Whole-cell proteome of G1-arrested wild-type Saccharomyces cerevisiae after Zeocin versus untreated

Wild-type budding yeast were arrested in G1 with alpha-factor and then either exposed to the DNA-breaking drug Zeocin or left untreated. Whole-cell extracts were quantified with isobaric tags. DNA damage activates a checkpoint that, among other effects, degrades the ribonucleotide reductase inhibitor Sml1 and induces ribonucleotide reductase to raise dNTP supply.

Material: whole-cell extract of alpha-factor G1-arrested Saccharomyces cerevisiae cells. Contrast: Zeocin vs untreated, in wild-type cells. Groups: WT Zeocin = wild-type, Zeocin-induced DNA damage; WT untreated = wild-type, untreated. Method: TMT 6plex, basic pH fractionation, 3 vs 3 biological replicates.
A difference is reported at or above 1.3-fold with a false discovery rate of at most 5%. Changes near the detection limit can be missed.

Of 3427 proteins compared, 9 were higher and 56 lower in “WT Zeocin” than in “WT untreated”.

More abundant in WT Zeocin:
  CUP1-2 Copper metallothionein 1-2: 2.7×
  YJR056C Uncharacterized protein YJR056C: 1.5×
  RNR2 Ribonucleoside-diphosphate reductase small chain 1: 1.4×
  RNR4 Ribonucleoside-diphosphate reductase small chain 2: 1.4×
  YKL187C Uncharacterized protein YKL187C: 1.4×
  UMP1 Proteasome maturation factor UMP1: 1.3×
  YDR115W Large ribosomal subunit protein bL34m: 1.3×
  RAD51 DNA repair protein RAD51: 1.3×
  CRC1 Mitochondrial carnitine carrier: 1.3×

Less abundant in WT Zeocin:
  TMA10 Translation machinery-associated protein 10: 2.6×
  PST1 Cell wall mannoprotein PST1: 2.6×
  SML1 Ribonucleotide reductase inhibitor protein SML1: 2.3×
  PRM4 Pheromone-regulated membrane protein 4: 2.3×
  HXT4 Low-affinity glucose transporter HXT4: 1.9×
  ISF1 Increasing suppression factor 1: 1.8×
  RTC3 Restriction of telomere capping protein 3: 1.8×
  FIG1 Factor-induced gene 1 protein: 1.8×
  INO1 Inositol-3-phosphate synthase: 1.7×
  FLC1 Flavin carrier protein 1: 1.7×
  MET14 Adenylyl-sulfate kinase: 1.7×
  PIR3 Cell wall mannoprotein PIR3: 1.6×
  FIP1 Pre-mRNA polyadenylation factor FIP1: 1.6×
  HDA2 HDA1 complex subunit 2: 1.6×
  PRM5 Pheromone-regulated membrane protein 5: 1.5×
  YPL229W Uncharacterized protein YPL229W: 1.5×
  CIK1 Spindle pole body-associated protein CIK1: 1.5×
  YPS1 Aspartic proteinase 3: 1.5×
  ADH5 Alcohol dehydrogenase 5: 1.5×
  YER130C Zinc finger protein YER130C: 1.5×
  RPA190 DNA-directed RNA polymerase I subunit RPA190: 1.5×
  HBT1 Protein HBT1: 1.5×
  YNR066C Uncharacterized membrane glycoprotein YNR066C: 1.5×
  GDS1 Protein GDS1: 1.5×
  STF2 ATPase-stabilizing factor 15 kDa protein: 1.5×
  CWP1 Cell wall protein CWP1: 1.5×
  PRM1 Plasma membrane fusion protein PRM1: 1.4×
  ASG7 Protein ASG7: 1.4×
  CCW12 Covalently-linked cell wall protein 12: 1.4×
  YCL076W Putative uncharacterized protein YCL076W: 1.4×
  ESBP6 Uncharacterized transporter ESBP6: 1.4×
  YNR065C Uncharacterized membrane glycoprotein YNR065C: 1.4×
  CIT2 Citrate synthase, peroxisomal: 1.4×
  YGR126W Uncharacterized protein YGR126W: 1.4×
  YDR262W FAS1 domain-containing protein YDR262W: 1.4×
  FCY2 Purine-cytosine permease FCY2: 1.4×
  BSD2 Metal homeostatis protein BSD2: 1.4×
  SUR1 Mannosyl phosphorylinositol ceramide synthase SUR1: 1.4×
  FUS2 Nuclear fusion protein FUS2: 1.4×
  PRM3 Pheromone-regulated membrane protein 3: 1.4×
  SER3 D-3-phosphoglycerate dehydrogenase 1: 1.4×
  PEP12 Syntaxin PEP12: 1.4×
  RRT14 Regulator of rDNA transcription protein 14: 1.4×
  KAR5 Nuclear fusion protein KAR5: 1.4×
  NQM1 Transaldolase NQM1: 1.4×
  SPG4 Stationary phase protein 4: 1.4×
  PLB3 Lysophospholipase 3: 1.3×
  SKN1 Beta-glucan synthesis-associated protein SKN1: 1.3×
  HHO1 Histone H1: 1.3×
  MET5 Sulfite reductase [NADPH] subunit beta: 1.3×
  SNZ1 Pyridoxal 5'-phosphate synthase subunit SNZ1: 1.3×
  FUS1 Nuclear fusion protein FUS1: 1.3×
  ADR1 Regulatory protein ADR1: 1.3×
  IML2 Inclusion body clearance protein IML2: 1.3×
  HYM1 Protein HYM1: 1.3×
  YPK2 Serine/threonine-protein kinase YPK2/YKR2: 1.3×

The ribonucleotide reductase subunits RNR2 and RNR4 rise and their inhibitor SML1 falls, the classic checkpoint response, and the recombinase RAD51 is also higher. Several pheromone-induced proteins are lower, including PRM1, PRM4, PRM5, FIG1 and ASG7. The copper metallothionein CUP1-2 is the largest increase.